== Felis catus COL6A6 – Collagen type VI alpha 6 chain [M3WIZ5] ==

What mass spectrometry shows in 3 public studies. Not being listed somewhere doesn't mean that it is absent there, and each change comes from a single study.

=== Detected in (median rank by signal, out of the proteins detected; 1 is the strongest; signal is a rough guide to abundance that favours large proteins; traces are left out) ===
- oocytes [#1100 of 3200 (1 study)]
- renal medulla [#1200 of 2400 (1 study)]
- skeletal muscle [#1300 of 2100 (1 study)]